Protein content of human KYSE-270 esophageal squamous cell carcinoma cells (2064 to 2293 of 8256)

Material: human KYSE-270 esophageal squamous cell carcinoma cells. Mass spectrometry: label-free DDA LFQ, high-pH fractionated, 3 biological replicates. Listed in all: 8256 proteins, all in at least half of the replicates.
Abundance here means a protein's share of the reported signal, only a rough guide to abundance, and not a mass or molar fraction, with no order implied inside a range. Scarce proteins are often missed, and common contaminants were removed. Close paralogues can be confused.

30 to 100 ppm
  ATP-binding cassette sub-family C member 5 (ABCC5)
  Short-chain specific acyl-CoA dehydrogenase, mitochondrial (ACADS)
  Cytoplasmic aconitate hydratase (ACO1)
  Acyl-coenzyme A thioesterase 13 (ACOT13)
  Long-chain-fatty-acid--CoA ligase 1 (ACSL1)
  Acetyl-coenzyme A synthetase 2-like, mitochondrial (ACSS1)
  S-adenosylhomocysteine hydrolase-like protein 1 (AHCYL1)
  Aminoacyl tRNA synthase complex-interacting multifunctional protein 2 (AIMP2)
  A-kinase anchor protein 9 (AKAP9)
  Succinate-semialdehyde dehydrogenase, mitochondrial (ALDH5A1)
  Ankyrin-3 (ANK3)
  AP-1 complex subunit gamma-1 (AP1G1)
  AP-3 complex subunit delta-1 (AP3D1)
  Rho GTPase-activating protein 1 (ARHGAP1)
  AT-rich interactive domain-containing protein 2 (ARID2)
  Actin-related protein 2/3 complex subunit 5 (ARPC5)
  Actin-related protein 2/3 complex subunit 5-like protein (ARPC5L)
  ATP synthase F(0) complex subunit g, mitochondrial (ATP5MG)
  ATP synthase mitochondrial F1 complex assembly factor 1 (ATPAF1)
  Protein bicaudal D homolog 2 (BICD2)
  Dual E2 ubiquitin-conjugating enzyme/E3 ubiquitin-protein ligase BIRC6 (BIRC6)
  Biliverdin reductase A (BLVRA)
  3'(2'),5'-bisphosphate nucleotidase 1 (BPNT1)
  Integrator complex assembly factor BRAT1 (BRAT1)
  F-actin-capping protein subunit alpha-2 (CAPZA2)
  Cystathionine beta-synthase (CBS)
  Chromobox protein homolog 1 (CBX1)
  Coiled-coil domain-containing protein 137 (CCDC137)
  Cyclin-dependent kinase 16 (CDK16)
  Threonylcarbamoyladenosine tRNA methylthiotransferase (CDKAL1)
  Cyclin-dependent kinase inhibitor 2A (CDKN2A/CDKN2B)
  Centrin-2 (CETN2)
  Chromosome alignment-maintaining phosphoprotein 1 (CHAMP1)
  Chromodomain-helicase-DNA-binding protein 7 (CHD7)
  Citron Rho-interacting kinase (CIT)
  Creatine kinase U-type, mitochondrial (CKMT1A)
  CAP-Gly domain-containing linker protein 1 (CLIP1)
  UMP-CMP kinase (CMPK1)
  Protein CMSS1 (CMSS1)
  CCHC-type zinc finger nucleic acid binding protein (CNBP)
  Conserved oligomeric Golgi complex subunit 2 (COG2)
  Conserved oligomeric Golgi complex subunit 4 (COG4)
  Copine-1 (CPNE1)
  Alpha-catulin (CTNNAL1)
  Protein CUSTOS (CUSTOS)
  ATP-dependent DNA helicase DDX31 (DDX31)
  ATP-dependent RNA helicase DDX55 (DDX55)
  ATP-dependent RNA helicase DHX29 (DHX29)
  DnaJ homolog subfamily C member 10 (DNAJC10)
  DnaJ homolog subfamily C member 9 (DNAJC9)
  Dedicator of cytokinesis protein 6 (DOCK6)
  Dolichol-phosphate mannosyltransferase subunit 1 (DPM1)
  Dihydropyrimidinase-related protein 4 (DPYSL4)
  Endothelin-converting enzyme 1 (ECE1)
  Ethylmalonyl-CoA decarboxylase (ECHDC1)
  Evolutionarily conserved signaling intermediate in Toll pathway, mitochondrial (ECSIT)
  Endothelial differentiation-related factor 1 (EDF1)
  Eukaryotic translation initiation factor 3 subunit J (EIF3J)
  Eukaryotic translation initiation factor 3 subunit K (EIF3K)
  E1A-binding protein p400 (EP400)
  EPM2A-interacting protein 1 (EPM2AIP1)
  General transcription and DNA repair factor IIH helicase subunit XPD (ERCC2)
  DNA excision repair protein ERCC-6-like (ERCC6L)
  Endoplasmic reticulum-Golgi intermediate compartment protein 3 (ERGIC3)
  Endoplasmic reticulum metallopeptidase 1 (ERMP1)
  S-formylglutathione hydrolase (ESD)
  Envoplakin (EVPL)
  Exocyst complex component 2 (EXOC2)
  Exocyst complex component 7 (EXOC7)
  Protein FAM83B (FAM83B)
  Protein flightless-1 homolog (FLII)
  Fragile X messenger ribonucleoprotein 1 (FMR1)
  N-acetylgalactosaminyltransferase 7 (GALNT7)
  Gem-associated protein 5 (GEMIN5)
  GRB10-interacting GYF protein 2 (GIGYF2)
  PDZ domain-containing protein GIPC1 (GIPC1)
  Alpha-galactosidase A (GLA)
  Glycine dehydrogenase (decarboxylating), mitochondrial (GLDC)
  Glyoxalase domain-containing protein 4 (GLOD4)
  Glucosamine-6-phosphate deaminase 1 (GNPDA1)
  Golgi reassembly-stacking protein 2 (GORASP2)
  COP9 signalosome complex subunit 1 (GPS1)
  Grainyhead-like protein 2 homolog (GRHL2)
  Gelsolin (GSN)
  Glutathione reductase, mitochondrial (GSR)
  Glutathione S-transferase kappa 1 (GSTK1)
  Transcription initiation factor IIE subunit beta (GTF2E2)
  GTP-binding protein 10 (GTPBP10)
  Lymphoid-specific helicase (HELLS)
  Beta-hexosaminidase subunit alpha (HEXA)
  Helicase-like transcription factor (HLTF)
  High mobility group protein HMGI-C (HMGA2)
  High mobility group protein B2 (HMGB2)
  Hyaluronan mediated motility receptor (HMMR)
  Putative heat shock protein HSP 90-beta 4 (HSP90AB4P)
  Insulin-like growth factor 1 receptor (IGF1R)
  Interleukin-1 receptor accessory protein (IL1RAP)
  Inosine-5'-monophosphate dehydrogenase 1 (IMPDH1)
  Integrator complex subunit 6 (INTS6)
  Integrator complex subunit 9 (INTS9)
  Isochorismatase domain-containing protein 2 (ISOC2)
  Pre-mRNA-splicing factor ISY1 homolog (ISY1)
  Jupiter microtubule associated homolog 1 (JPT1)
  Lysine-specific demethylase 5B (KDM5B)
  Histone-lysine N-methyltransferase 2A (KMT2A)
  La-related protein 7 (LARP7)
  Legumain (LGMN)
  Lethal(2) giant larvae protein homolog 1 (LLGL1)
  Prolow-density lipoprotein receptor-related protein 1 (LRP1)
  Leucine-rich repeat-containing protein 1 (LRRC1)
  Volume-regulated anion channel subunit LRRC8D (LRRC8D)
  Muscleblind-like protein 1 (MBNL1)
  Chromatin modification-related protein MEAF6 (MEAF6)
  MTOR-associated protein MEAK7 (MEAK7)
  Mediator of RNA polymerase II transcription subunit 1 (MED1)
  Mediator of RNA polymerase II transcription subunit 23 (MED23)
  Hepatocyte growth factor receptor (MET)
  Mitofusin-1 (MFN1)
  MAX gene-associated protein (MGA)
  DNA mismatch repair protein Mlh1 (MLH1)
  Matrix metalloproteinase-14 (MMP14)
  M-phase phosphoprotein 8 (MPHOSPH8)
  Large ribosomal subunit protein uL10m (MRPL10)
  Small ribosomal subunit protein bS16m (MRPS16)
  Small ribosomal subunit protein mS26 (MRPS26)
  Small ribosomal subunit protein uS5m (MRPS5)
  NADH-ubiquinone oxidoreductase chain 5 (MT-ND5)
  Myeloid-associated differentiation marker (MYADM)
  MYG1 exonuclease (MYG1)
  Unconventional myosin-Ie (MYO1E)
  N-alpha-acetyltransferase 50 (NAA50)
  NAD(P)H-hydrate epimerase (NAXE)
  NBAS subunit of NRZ tethering complex (NBAS)
  Nuclear cap-binding protein subunit 3 (NCBP3)
  NADH dehydrogenase [ubiquinone] 1 alpha subcomplex subunit 12 (NDUFA12)
  NADH dehydrogenase [ubiquinone] 1 beta subcomplex subunit 4 (NDUFB4)
  NADH dehydrogenase [ubiquinone] iron-sulfur protein 5 (NDUFS5)
  Negative elongation factor B (NELFB)
  Neudesin (NENF)
  Nuclear factor 1 C-type (NFIC)
  NFU1 iron-sulfur cluster scaffold homolog, mitochondrial (NFU1)
  Notchless protein homolog 1 (NLE1)
  60S ribosomal export protein NMD3 (NMD3)
  Nucleolar protein 16 (NOP16)
  Nuclear protein localization protein 4 homolog (NPLOC4)
  Nucleoporin Nup43 (NUP43)
  Origin recognition complex subunit 2 (ORC2)
  Origin recognition complex subunit 3 (ORC3)
  Origin recognition complex subunit 4 (ORC4)
  Paralemmin-1 (PALM)
  Poly [ADP-ribose] polymerase 2 (PARP2)
  Pre-mRNA cleavage complex 2 protein Pcf11 (PCF11)
  Pyruvate dehydrogenase protein X component, mitochondrial (PDHX)
  [Pyruvate dehydrogenase [acetyl-transferring]]-phosphatase 1, mitochondrial (PDP1)
  Pyruvate dehydrogenase phosphatase regulatory subunit, mitochondrial (PDPR)
  Peroxisomal biogenesis factor 3 (PEX3)
  PHD finger-like domain-containing protein 5A (PHF5A)
  Phosphatidylinositol 4-phosphate 3-kinase C2 domain-containing subunit alpha (PIK3C2A)
  PIN2/TERF1-interacting telomerase inhibitor 1 (PINX1)
  Phosphatidylinositol transfer protein alpha isoform (PITPNA)
  DNA polymerase epsilon subunit 3 (POLE3)
  Peptidyl-prolyl cis-trans isomerase D (PPID)
  Peptidyl-prolyl cis-trans isomerase E (PPIE)
  Serine/threonine-protein phosphatase 2A catalytic subunit beta isoform (PPP2CB)
  Serine/threonine-protein phosphatase 5 (PPP5C)
  Lysosomal Pro-X carboxypeptidase (PRCP)
  cAMP-dependent protein kinase type I-alpha regulatory subunit (PRKAR1A)
  Testisin (PRSS21)
  Phosphoserine aminotransferase (PSAT1)
  Proteasome subunit beta type-2 (PSMB2)
  Tyrosine-protein phosphatase non-receptor type 2 (PTPN2)
  Receptor-type tyrosine-protein phosphatase gamma (PTPRG)
  Transcriptional regulator protein Pur-beta (PURB)
  Ras-related protein Rab-23 (RAB23)
  Ras-related protein Rab-34 (RAB34)
  Ras-related protein Rab-35 (RAB35)
  RNA-binding protein 6 (RBM6)
  Retinol dehydrogenase 13 (RDH13)
  RNA exonuclease 4 (REXO4)
  MHC class II regulatory factor RFX1 (RFX1)
  Protein SEC13 homolog (SEC13)
  Splicing factor 3B subunit 4 (SF3B4)
  Splicing factor 3B subunit 6 (SF3B6)
  Sideroflexin-3 (SFXN3)
  Shootin-1 (SHTN1)
  S-phase kinase-associated protein 1 (SKP1)
  Monocarboxylate transporter 1 (SLC16A1)
  Mitochondrial dicarboxylate carrier (SLC25A10)
  ADP/ATP translocase 1 (SLC25A4)
  Metal cation symporter ZIP14 (SLC39A14)
  Kanadaptin (SLC4A1AP)
  STE20-like serine/threonine-protein kinase (SLK)
  Survival of motor neuron-related-splicing factor 30 (SMNDC1)
  U1 small nuclear ribonucleoprotein C (SNRPC)
  Sorting nexin-2 (SNX2)
  Sorting nexin-3 (SNX3)
  Sorting nexin-5 (SNX5)
  Sterol O-acyltransferase 1 (SOAT1)
  Sortilin-related receptor (SORL1)
  Cytospin-B (SPECC1)
  Sequestosome-1 (SQSTM1)
  Serine/arginine-rich splicing factor 5 (SRSF5)
  Metalloreductase STEAP3 (STEAP3)
  Spermatid perinuclear RNA-binding protein (STRBP)
  Striatin (STRN)
  Succinate--CoA ligase [ADP/GDP-forming] subunit alpha, mitochondrial (SUCLG1)
  Small ubiquitin-related modifier 3 (SUMO3)
  Tapasin (TAPBP)
  Tubulin-specific chaperone D (TBCD)
  Transducin beta-like protein 2 (TBL2)
  THO complex subunit 5 (THOC5)
  Mitochondrial import inner membrane translocase subunit Tim13 (TIMM13)
  Thioredoxin-related transmembrane protein 2 (TMX2)
  Tenascin (TNC)
  Transportin-3 (TNPO3)
  tRNA (guanine(26)-N(2))-dimethyltransferase (TRMT1)
  tRNA (guanine(27)-N(2))-dimethyltransferase (TRMT1L)
  Tetratricopeptide repeat protein 19, mitochondrial (TTC19)
  Thymidine phosphorylase (TYMP)
  Ubiquitin carboxyl-terminal hydrolase 9X (USP9X)
  WASH complex subunit 2C (WASHC2C)
  WASH complex subunit 5 (WASHC5)
  Methylosome protein WDR77 (WDR77)
  WD repeat-containing protein 82 (WDR82)
  YTH domain-containing protein 1 (YTHDC1)
  Zinc finger and BTB domain-containing protein 40 (ZBTB40)
  Palmitoyltransferase ZDHHC5 (ZDHHC5)
  Zinc finger MYM-type protein 3 (ZMYM3)
  Zinc finger MYM-type protein 4 (ZMYM4)
  Zinc finger protein 281 (ZNF281)